PP_1209 – Cold-shock domain family protein, Pseudomonas putida

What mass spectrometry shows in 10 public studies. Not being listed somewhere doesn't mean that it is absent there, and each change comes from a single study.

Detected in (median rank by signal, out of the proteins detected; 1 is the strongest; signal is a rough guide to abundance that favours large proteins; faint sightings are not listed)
  cultured cells	#1200 of 2100 (10 studies, middle half 1000 to 1400)

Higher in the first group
  Pseudomonas putida KT2440 wild-type cells carrying plasmid pTE518; 2 g/L isoprenol vs glucose: 7.3x (n=2)
  Pseudomonas putida KT2440 engineered strain 2595; 48 h vs 8 h in deepwell plates: 2.5x (n=3)

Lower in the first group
  Pseudomonas putida KT2440 engineered strain 2595; 48 h vs 8 h in tubes: 16x (n=3)
  Pseudomonas putida KT2440 CRISPRi strains engineered for isoprenol production; CRISPRi PP_0751+PP_4191 vs control strain: 3.8x (n=3)
  Pseudomonas putida KT2440 CRISPRi strains engineered for isoprenol production; CRISPRi PP_0812+PP_0813 vs control strain: 2.5x (n=3)